**Nebulin-related anchoring protein (Nrap) in Rattus norvegicus [D3Z802]**

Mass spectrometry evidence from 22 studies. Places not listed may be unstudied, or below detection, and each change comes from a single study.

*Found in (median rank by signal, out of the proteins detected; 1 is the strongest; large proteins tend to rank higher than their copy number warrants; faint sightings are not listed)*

* right atrium [#670 of 5700 (1 study)]
* left ventricle [#680 of 5400 (1 study)]
* left atrium [#690 of 5600 (1 study)]
* atrial cardiomyocytes [#770 of 4400 (1 study)]
* right ventricle [#850 of 5300 (1 study)]
* heart [#870 of 4300 (8 studies, middle half 650 to 1100)]
* cardiomyocyte-neuron co-culture [#690 of 2500 (1 study)]
* cardiomyocytes [#1000 of 4200 (2 studies, 39 to 2100)]
* heart left ventricle [#1500 of 3300 (4 studies, 130 to 2000)]
* frontal cortex [#3300 of 4800 (1 study)]

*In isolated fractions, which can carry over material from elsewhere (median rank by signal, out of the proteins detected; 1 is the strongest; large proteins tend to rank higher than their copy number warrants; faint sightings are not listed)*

* right ventricle, mitochondria [#580 of 2500 (1 study)]
* L6 myoblasts, membranes [#1700 of 6200 (1 study)]

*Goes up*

* heart tissue of rats | myocardial infarction vs sham operation, 15 days after operation | 7.2x (n=3)
* heart tissue of rats | 15 days vs day of myocardial infarction, untreated | quantified only in MI day 15 (n=3)

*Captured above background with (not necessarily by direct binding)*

* streptavidin pull-downs from adult rat cardiomyocytes expressing Cavβ2b-V5-APEX2, treated with biotin-phenol | biotinylated (+H2O2) vs non-activated (-H2O2) Cavβ2b-APEX2 pull-down | quantified only in with H2O2 (n=3)